Title: DNAH9 Dynein axonemal heavy chain 9 in Homo sapiens

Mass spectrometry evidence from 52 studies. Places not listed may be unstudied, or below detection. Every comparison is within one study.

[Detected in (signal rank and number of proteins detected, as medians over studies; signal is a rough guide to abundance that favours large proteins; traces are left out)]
thyroid | rank 110 of 1900 (1 study)
nasal epithelium ALI culture | rank 320 of 4300 (1 study)
nasal epithelium ALI culture (Homo sapiens with Severe acute respiratory syndrome coronavirus 2) | rank 330 of 4300 (1 study)
small airway | rank 320 of 2600 (1 study)
VL-17A cells | rank 640 of 6100 (1 study)
honeycomb cyst airway | rank 540 of 3500 (1 study)
inner limiting membrane | rank 300 of 670 (1 study)
carotid artery | rank 540 of 2200 (1 study)
bronchoalveolar lavage fluid | rank 920 of 4600 (1 study)
QBI-293 cells | rank 1200 of 7000 (1 study)
air-liquid interface bronchial epithelial cultures (Homo sapiens with Rhinovirus C) | rank 800 of 1900 (1 study)
epiretinal membrane | rank 690 of 1200 (1 study)
lymph node | rank 940 of 2000 (1 study)
EGI-1 cells | rank 1800 of 5800 (1 study)
liver endothelial cells | rank 2400 of 8400 (1 study)
brain endothelial cells | rank 2400 of 8500 (1 study)
cerebral organoids | rank 1700 of 4400 (2 studies, 1200 to 2200)
blood outgrowth endothelial cells | rank 2500 of 8300 (1 study)
endothelial colony forming cells | rank 2500 of 8300 (1 study)
bronchial epithelial cells | rank 1700 of 3700 (1 study)
lung endothelial cells | rank 2600 of 8500 (1 study)
pericytes (Homo sapiens with Severe acute respiratory syndrome coronavirus 2) | rank 2300 of 6500 (1 study)
pericytes (Homo sapiens with Human immunodeficiency virus 1 with Severe acute respiratory syndrome coronavirus 2) | rank 2300 of 6500 (1 study)
aortic endothelial cells | rank 2700 of 8600 (1 study)
kidney endothelial cells | rank 2800 of 8500 (1 study)
cardiac endothelial cells | rank 2900 of 8400 (1 study)
pericytes | rank 2500 of 6500 (1 study)
sputum | rank 1700 of 2600 (1 study)
BT-549 cells | rank 2300 of 4800 (1 study)
HUVEC | rank 3200 of 8500 (1 study)
MEG-01 cells | rank 3100 of 7400 (1 study)
T47D cells | rank 2600 of 4800 (1 study)
choroid plexus organoids | rank 3000 of 6300 (1 study)
colon goblet cells | rank 3100 of 6800 (1 study)
colon organoids | rank 3400 of 7500 (1 study)
low-grade serous ovarian carcinoma cell lines | rank 3100 of 5500 (1 study)
Merkel cell carcinoma xenograft tumor (Homo sapiens with Mus musculus) | rank 4400 of 11000 (1 study)
ovarian tumor | rank 4200 of 8900 (1 study)
THP-1 macrophages (Homo sapiens with Vaccinia virus) | rank 3700 of 7200 (1 study)
sperm | rank 3300 of 5600 (2 studies, 1700 to 4900)
CD4+CCR6+ T cells | rank 3200 of 5000 (1 study)
colorectal tumor | rank 4500 of 10000 (1 study)
U2OS cells | rank 3800 of 6900 (2 studies, 1900 to 5700)
BT-474 cells | rank 3500 of 5400 (2 studies, 2600 to 4300)
mesenchymal stem cells | rank 4000 of 6800 (1 study)
PC-3 cells | rank 4000 of 6600 (2 studies, 3200 to 4800)
A549 cells | rank 4100 of 6800 (2 studies, 3800 to 4400)
MRC-5 cells | rank 3900 of 5900 (1 study)
Huh7 cells | rank 4400 of 7400 (1 study)
medulloblastoma | rank 4400 of 7200 (1 study)
HaCaT cells | rank 4400 of 6800 (2 studies, 2500 to 6200)
U937 cells | rank 4500 of 6400 (1 study)
KCNR cells | rank 6000 of 8700 (1 study)
Mast97 cells | rank 6100 of 8700 (1 study)

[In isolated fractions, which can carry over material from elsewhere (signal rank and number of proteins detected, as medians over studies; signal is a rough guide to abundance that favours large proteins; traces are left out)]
IMR-90 cells, insoluble fraction | rank 90 of 7300 (1 study)
PANC-1 cells, extracellular vesicles | rank 730 of 2500 (1 study)

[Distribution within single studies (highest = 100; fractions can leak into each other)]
haematopoietic and lymphoid cancer cell lines 100, kidney cancer cell lines 50, skin cancer cell lines 44, stomach cancer cell lines 44, down to upper aerodigestive tract cancer cell lines 34
Kupffer cells 100, liver sinusoidal endothelial cells 5, hepatic stellate cells 3

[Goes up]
doxycycline-induced EWSR1-FLI1 knockdown vs untreated, in human CHLA-10 Ewing sarcoma cells with doxycycline-inducible EWSR1-FLI1 shRNA: 1.5-fold (n=3)
MVA infection (4 h) vs mock-infected (4 h), in PMA-differentiated human THP-1 macrophages: 5.2-fold (n=2)
MVA infection (12 h) vs mock-infected (12 h), in PMA-differentiated human THP-1 macrophages: 8.1-fold (n=2)
MVA infection with cytosine arabinoside (12 h) vs mock-infected (12 h), in PMA-differentiated human THP-1 macrophages: 7.7-fold (n=2)
heat-inactivated MVA (12 h) vs mock-infected (12 h), in PMA-differentiated human THP-1 macrophages: 3.5-fold (n=2)
DON vs untreated, in human U1 promonocytic cells latently infected with HIV-1: 1.3-fold (n=3)
DON plus prostratin vs untreated, in human U1 promonocytic cells latently infected with HIV-1: 1.3-fold (n=3)
DON vs untreated, in human U937 promonocytic cells: 1.7-fold (n=3)
DON plus prostratin vs untreated, in human U937 promonocytic cells: 1.7-fold (n=3)

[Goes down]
bleomycin (60 ug/mL, 72 h) vs DMSO control, in human A549 lung adenocarcinoma cells: 1.7-fold (n=5)
PSTK knockout vs wild type, both treated with BSO, in human HT-1080 cells: 2.4-fold (n=5)

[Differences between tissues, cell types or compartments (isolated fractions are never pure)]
late vs early endosomes, infected without amphotericin B, in Homo sapiens A549 cells: 1.6-fold higher (n=3)
FOXJ1-positive vs FOXJ1-negative epithelium, in laser-microdissected epithelial cells from human fallopian tube lesions and high-grade serous carcinoma: 2.7-fold higher (n=25)

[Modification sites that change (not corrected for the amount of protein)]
Y2855 phosphorylation (Q9NYC9): copanlisib (24 h) vs vehicle control (24 h), in human pancreatic ductal adenocarcinoma cells: 1.7-fold higher (n=3)